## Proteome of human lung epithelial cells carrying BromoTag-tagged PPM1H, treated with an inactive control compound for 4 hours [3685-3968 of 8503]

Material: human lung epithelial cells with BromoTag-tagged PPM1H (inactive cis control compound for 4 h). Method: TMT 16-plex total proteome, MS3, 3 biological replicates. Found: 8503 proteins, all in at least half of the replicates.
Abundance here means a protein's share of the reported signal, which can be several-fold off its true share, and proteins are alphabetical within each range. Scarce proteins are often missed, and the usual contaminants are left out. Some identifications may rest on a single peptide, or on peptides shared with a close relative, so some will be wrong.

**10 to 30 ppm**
- ABHD16A (Phosphatidylserine lipase ABHD16A)
- ABT1 (Activator of basal transcription 1)
- ACP2 (Lysosomal acid phosphatase)
- ACSS1 (Acetyl-coenzyme A synthetase 2-like, mitochondrial)
- ADA (Adenosine deaminase)
- AKAP13 (A-kinase anchor protein 13)
- AKAP17A (A-kinase anchor protein 17A)
- ALG9 (Alpha-1,2-mannosyltransferase ALG9)
- ARFGAP2 (ADP-ribosylation factor GTPase-activating protein 2)
- ARHGAP5 (Rho GTPase-activating protein 5)
- ARHGEF10 (Rho guanine nucleotide exchange factor 10)
- ARID1A (AT-rich interactive domain-containing protein 1A)
- ASDURF (ASNSD1 upstream open reading frame protein)
- ASH2L (Set1/Ash2 histone methyltransferase complex subunit ASH2)
- ATP2B4 (Plasma membrane calcium-transporting ATPase 4)
- ATP2C1 (Calcium-transporting ATPase type 2C member 1)
- ATPAF1 (ATP synthase mitochondrial F1 complex assembly factor 1)
- B4GALT4 (Beta-1,4-galactosyltransferase 4)
- BCAS1 (Breast carcinoma-amplified sequence 1)
- BCL2L13 (Bcl-2-like protein 13)
- BET1 (BET1 homolog)
- BMI1 (Polycomb complex protein BMI-1)
- BRCC3 (Lys-63-specific deubiquitinase BRCC36)
- BRD3 (Bromodomain-containing protein 3)
- C11orf68 (UPF0696 protein C11orf68)
- CACNA2D1 (Voltage-dependent calcium channel subunit alpha-2/delta-1)
- CASKIN2 (Caskin-2)
- CASP6 (Caspase-6)
- CBX1 (Chromobox protein homolog 1)
- CCDC127 (Coiled-coil domain-containing protein 127)
- CCDC137 (Coiled-coil domain-containing protein 137)
- CCDC59 (Thyroid transcription factor 1-associated protein 26)
- CCDC91 (Coiled-coil domain-containing protein 91)
- CCZ1B (Vacuolar fusion protein CCZ1 homolog B)
- CDH17 (Cadherin-17)
- CEMIP2 (Cell surface hyaluronidase CEMIP2)
- CHD1 (Chromodomain-helicase-DNA-binding protein 1)
- CHMP5 (Charged multivesicular body protein 5)
- CLGN (Calmegin)
- CLPTM1L (Lipid scramblase CLPTM1L)
- CMC1 (COX assembly mitochondrial protein homolog)
- CMIP (C-Maf-inducing protein)
- COG8 (Conserved oligomeric Golgi complex subunit 8)
- COL4A2 (Collagen alpha-2(IV) chain)
- COMMD4 (COMM domain-containing protein 4)
- COMMD6 (COMM domain-containing protein 6)
- COMMD8 (COMM domain-containing protein 8)
- COX8A (Cytochrome c oxidase subunit 8A, mitochondrial)
- CPSF4 (Cleavage and polyadenylation specificity factor subunit 4)
- CRIP2 (Cysteine-rich protein 2)
- CSNK1E (Casein kinase I isoform epsilon)
- CTU2 (Cytoplasmic tRNA 2-thiolation protein 2)
- CUSTOS (Protein CUSTOS)
- CXADR (Coxsackievirus and adenovirus receptor)
- CYBC1 (Cytochrome b-245 chaperone 1)
- DAPK1 (Death-associated protein kinase 1)
- DCK (Deoxycytidine kinase)
- DDX19B (ATP-dependent RNA helicase DDX19B)
- DDX55 (ATP-dependent RNA helicase DDX55)
- DERPC (Decreased expression in renal and prostate cancer protein)
- DHODH (Dihydroorotate dehydrogenase (quinone), mitochondrial)
- DHX38 (Pre-mRNA-splicing factor ATP-dependent RNA helicase PRP16)
- DIAPH3 (Protein diaphanous homolog 3)
- DOCK7 (Dedicator of cytokinesis protein 7)
- DRAP1 (Dr1-associated corepressor)
- DST (Dystonin)
- DUS2 (tRNA-dihydrouridine(20) synthase [NAD(P)+]-like)
- DVL1 (Segment polarity protein dishevelled homolog DVL-1)
- ECT2 (Protein ECT2)
- EDC3 (Enhancer of mRNA-decapping protein 3)
- EIPR1 (EARP and GARP complex-interacting protein 1)
- EP300 (Histone acetyltransferase p300)
- EXOC2 (Exocyst complex component 2)
- FAM83H (Protein FAM83H)
- FIBP (Acidic fibroblast growth factor intracellular-binding protein)
- FMNL2 (Formin-like protein 2)
- FUCA2 (Plasma alpha-L-fucosidase)
- GALT (Galactose-1-phosphate uridylyltransferase)
- GATB (Glutamyl-tRNA(Gln) amidotransferase subunit B, mitochondrial)
- GEMIN8 (Gem-associated protein 8)
- GET1 (Guided entry of tail-anchored proteins factor 1)
- GGPS1 (Geranylgeranyl pyrophosphate synthase)
- GID8 (Glucose-induced degradation protein 8 homolog)
- GLMN (Glomulin)
- GNL1 (Guanine nucleotide-binding protein-like 1)
- GRN (Progranulin)
- GTF2E1 (General transcription factor IIE subunit 1)
- GUK1 (Guanylate kinase)
- GYS1 (Glycogen [starch] synthase, muscle)
- H6PD (GDH/6PGL endoplasmic bifunctional protein)
- HDGFL3 (Hepatoma-derived growth factor-related protein 3)
- HHIPL2 (HHIP-like protein 2)
- HMCES (Abasic site processing protein HMCES)
- HMG20A (High mobility group protein 20A)
- HMGCL (Hydroxymethylglutaryl-CoA lyase, mitochondrial)
- HSPA13 (Heat shock 70 kDa protein 13)
- HSPA1L (Heat shock 70 kDa protein 1-like)
- IFIT5 (Interferon-induced protein with tetratricopeptide repeats 5)
- IFT25 (Intraflagellar transport protein 25 homolog)
- IGF1R (Insulin-like growth factor 1 receptor)
- IGSF3 (Immunoglobulin superfamily member 3)
- IKBKB (Inhibitor of nuclear factor kappa-B kinase subunit beta)
- IMPACT (Protein IMPACT)
- INIP (SOSS complex subunit C)
- INPPL1 (Phosphatidylinositol 3,4,5-trisphosphate 5-phosphatase 2)
- INTS4 (Integrator complex subunit 4)
- IRAK1 (Interleukin-1 receptor-associated kinase 1)
- ISCA2 (Iron-sulfur cluster assembly 2 homolog, mitochondrial)
- ISY1 (Pre-mRNA-splicing factor ISY1 homolog)
- ITPR1 (Inositol 1,4,5-trisphosphate-gated calcium channel ITPR1)
- KCMF1 (E3 ubiquitin-protein ligase KCMF1)
- KIF13B (Kinesin-like protein KIF13B)
- KIF16B (Kinesin-like protein KIF16B)
- KIF20A (Kinesin-like protein KIF20A)
- LIMA1 (LIM domain and actin-binding protein 1)
- LMBR1L (Protein LMBR1L)
- LTN1 (E3 ubiquitin-protein ligase listerin)
- LYSMD2 (LysM and putative peptidoglycan-binding domain-containing protein 2)
- MAEA (E3 ubiquitin-protein transferase MAEA)
- MAFK (Transcription factor MafK)
- MAN1B1 (Endoplasmic reticulum mannosyl-oligosaccharide 1,2-alpha-mannosidase)
- MAN2C1 (Alpha-mannosidase 2C1)
- MCEE (Methylmalonyl-CoA epimerase, mitochondrial)
- MECP2 (Methyl-CpG-binding protein 2)
- MED16 (Mediator of RNA polymerase II transcription subunit 16)
- MED24 (Mediator of RNA polymerase II transcription subunit 24)
- METTL16 (RNA N(6)-adenosine-methyltransferase METTL16)
- MFAP1 (Microfibrillar-associated protein 1)
- Mgu (Uroporphyrinogen-III synthase)
- MORF4L2 (Mortality factor 4-like protein 2)
- MOSPD2 (Motile sperm domain-containing protein 2)
- MPG (DNA-3-methyladenine glycosylase)
- MRPL54 (Large ribosomal subunit protein mL54)
- MSMO1 (Methylsterol monooxygenase 1)
- MT-ND2 (NADH-ubiquinone oxidoreductase chain 2)
- MT-ND4 (NADH-ubiquinone oxidoreductase chain 4)
- MTARC1 (Mitochondrial amidoxime-reducing component 1)
- MYLK (Myosin light chain kinase, smooth muscle)
- NAPG (Gamma-soluble NSF attachment protein)
- NDUFA3 (NADH dehydrogenase [ubiquinone] 1 alpha subcomplex subunit 3)
- NDUFAB1 (Acyl carrier protein, mitochondrial)
- NDUFAF7 (Protein arginine methyltransferase NDUFAF7, mitochondrial)
- NELFA (Negative elongation factor A)
- NFKB2 (Nuclear factor NF-kappa-B p100 subunit)
- NIBAN1 (Protein Niban 1)
- NPC1 (NPC intracellular cholesterol transporter 1)
- NR0B1 (Nuclear receptor subfamily 0 group B member 1)
- NSMCE1 (Non-structural maintenance of chromosomes element 1 homolog)
- OSTF1 (Osteoclast-stimulating factor 1)
- PBRM1 (Protein polybromo-1)
- PDPK1 (3-phosphoinositide-dependent protein kinase 1)
- PEG10 (Retrotransposon-derived protein PEG10)
- PEX3 (Peroxisomal biogenesis factor 3)
- PI4KA (Phosphatidylinositol 4-kinase alpha)
- PKP4 (Plakophilin-4)
- PLCG1 (1-phosphatidylinositol 4,5-bisphosphate phosphodiesterase gamma-1)
- PLEKHA5 (Pleckstrin homology domain-containing family A member 5)
- PLK1 (Serine/threonine-protein kinase PLK1)
- POLA2 (DNA polymerase alpha subunit B)
- POLD3 (DNA polymerase delta subunit 3)
- POLE3 (DNA polymerase epsilon subunit 3)
- POLR1F (DNA-directed RNA polymerase I subunit RPA43)
- POLR2D (DNA-directed RNA polymerase II subunit RPB4)
- POLR2G (DNA-directed RNA polymerase II subunit RPB7)
- POLR3B (DNA-directed RNA polymerase III subunit RPC2)
- POLR3D (DNA-directed RNA polymerase III subunit RPC4)
- PPIL2 (RING-type E3 ubiquitin-protein ligase PPIL2)
- PPP1R14B (Protein phosphatase 1 regulatory subunit 14B)
- PPP2R5C (Serine/threonine-protein phosphatase 2A 56 kDa regulatory subunit gamma isoform)
- PRCC (Proline-rich protein PRCC)
- PRIM1 (DNA primase small subunit)
- PRKCD (Protein kinase C delta type)
- PRKD2 (Serine/threonine-protein kinase D2)
- PRPF38B (Pre-mRNA-splicing factor 38B)
- PRRC2A (Protein PRRC2A)
- PTPN2 (Tyrosine-protein phosphatase non-receptor type 2)
- PTPRA (Receptor-type tyrosine-protein phosphatase alpha)
- PTPRF (Receptor-type tyrosine-protein phosphatase F)
- PTPRM (Receptor-type tyrosine-protein phosphatase mu)
- PUS7 (Pseudouridylate synthase 7 homolog)
- QPCTL (Glutaminyl-peptide cyclotransferase-like protein)
- QRICH1 (Transcriptional regulator QRICH1)
- QTRT1 (Queuine tRNA-ribosyltransferase catalytic subunit 1)
- RAB11FIP5 (Rab11 family-interacting protein 5)
- RALGAPB (Ral GTPase-activating protein subunit beta)
- RANBP9 (Ran-binding protein 9)
- RBBP6 (E3 ubiquitin-protein ligase RBBP6)
- RBBP9 (Serine hydrolase RBBP9)
- RBM33 (RNA-binding protein 33)
- RBM45 (RNA-binding protein 45)
- RBMS2 (RNA-binding motif, single-stranded-interacting protein 2)
- RELCH (RAB11-binding protein RELCH)
- RFX1 (MHC class II regulatory factor RFX1)
- RGS10 (Regulator of G-protein signaling 10)
- RHOT1 (Mitochondrial Rho GTPase 1)
- RNF113A (E3 ubiquitin-protein ligase RNF113A)
- RNF14 (E3 ubiquitin-protein ligase RNF14)
- RPRD2 (Regulation of nuclear pre-mRNA domain-containing protein 2)
- RPTOR (Regulatory-associated protein of mTOR)
- RWDD1 (RWD domain-containing protein 1)
- SARG (Specifically androgen-regulated gene protein)
- SCAF4 (SR-related and CTD-associated factor 4)
- SCAMP4 (Secretory carrier-associated membrane protein 4)
- SCARB1 (Scavenger receptor class B member 1)
- SCLY (Selenocysteine lyase)
- SEC61G (Protein transport protein Sec61 subunit gamma)
- SFT2D2 (Vesicle transport protein SFT2B)
- SFXN4 (Sideroflexin-4)
- SGSM3 (Small G protein signaling modulator 3)
- SHCBP1 (SHC SH2 domain-binding protein 1)
- SLC25A15 (Mitochondrial ornithine transporter 1)
- SLC25A40 (Mitochondrial glutathione transporter SLC25A40)
- SLC6A6 (Sodium- and chloride-dependent taurine transporter)
- SLC7A1 (High affinity cationic amino acid transporter 1)
- SMG9 (Nonsense-mediated mRNA decay factor SMG9)
- SMN1 (Survival motor neuron protein)
- SNF8 (Vacuolar-sorting protein SNF8)
- SNX30 (Sorting nexin-30)
- SP1 (Transcription factor Sp1)
- SPECC1L (Cytospin-A)
- SRBD1 (S1 RNA-binding domain-containing protein 1)
- STARD10 (START domain-containing protein 10)
- STK38 (Serine/threonine-protein kinase 38)
- SUN2 (SUN domain-containing protein 2)
- TAF15 (TATA-binding protein-associated factor 2N)
- TAF9 (Transcription initiation factor TFIID subunit 9)
- TAMM41 (Phosphatidate cytidylyltransferase, mitochondrial)
- TAOK3 (Serine/threonine-protein kinase TAO3)
- TARBP2 (RISC-loading complex subunit TARBP2)
- TATDN1 (Deoxyribonuclease TATDN1)
- TBCC (Tubulin-specific chaperone C)
- TDP2 (Tyrosyl-DNA phosphodiesterase 2)
- TEX10 (Testis-expressed protein 10)
- TFAP2A (Transcription factor AP-2-alpha)
- TFIP11 (Tuftelin-interacting protein 11)
- THYN1 (Thymocyte nuclear protein 1)
- TLE3 (Transducin-like enhancer protein 3)
- TM9SF1 (Transmembrane 9 superfamily member 1)
- TMEM123 (Porimin)
- TMEM161A (Transmembrane protein 161A)
- TMEM192 (Transmembrane protein 192)
- TMEM263 (Transmembrane protein 263)
- TMEM9 (Proton-transporting V-type ATPase complex assembly regulator TMEM9)
- TNC (Tenascin)
- TOE1 (Target of EGR1 protein 1)
- TP53RK (EKC/KEOPS complex subunit TP53RK)
- TRAPPC1 (Trafficking protein particle complex subunit 1)
- TRAPPC2L (Trafficking protein particle complex subunit 2-like protein)
- TRAPPC5 (Trafficking protein particle complex subunit 5)
- TRIM21 (E3 ubiquitin-protein ligase TRIM21)
- TRIM4 (E3 ubiquitin-protein ligase TRIM4)
- TRIP4 (Activating signal cointegrator 1)
- TRMT61B (tRNA (adenine(58)-N(1))-methyltransferase, mitochondrial)
- TSKU (Tsukushi)
- TTC9C (Tetratricopeptide repeat protein 9C)
- TVP23B (Golgi apparatus membrane protein TVP23 homolog B)
- UAP1 (UDP-N-acetylhexosamine pyrophosphorylase)
- UBE2Q1 (Ubiquitin-conjugating enzyme E2 Q1)
- UBE3C (Ubiquitin-protein ligase E3C)
- UBIAD1 (UbiA prenyltransferase domain-containing protein 1)
- UBP1 (Upstream-binding protein 1)
- UNC119B (Protein unc-119 homolog B)
- UTP23 (rRNA-processing protein UTP23 homolog)
- UTP25 (U3 small nucleolar RNA-associated protein 25 homolog)
- VARS2 (Valine--tRNA ligase, mitochondrial)
- VIPAS39 (Spermatogenesis-defective protein 39 homolog)
- VKORC1L1 (Vitamin K epoxide reductase complex subunit 1-like protein 1)
- VPS28 (Vacuolar protein sorting-associated protein 28 homolog)
- VPS33B (Vacuolar protein sorting-associated protein 33B)
- VPS45 (Vacuolar protein sorting-associated protein 45)
- WAC (WW domain-containing adapter protein with coiled-coil)
- WASHC2C (WASH complex subunit 2C)
- WDR26 (WD repeat-containing protein 26)
- WDR35 (WD repeat-containing protein 35)
- WWTR1 (WW domain-containing transcription regulator protein 1)
- YES1 (Tyrosine-protein kinase Yes)
- YIF1A (Protein YIF1A)
- YIPF4 (Protein YIPF4)
- YRDC (Threonylcarbamoyl-AMP synthase)
- ZBTB8OS (Protein archease)
- ZFAND6 (AN1-type zinc finger protein 6)
- ZKSCAN1 (Zinc finger protein with KRAB and SCAN domains 1)
- ZMYM4 (Zinc finger MYM-type protein 4)
- ZNF280C (Zinc finger protein 280C)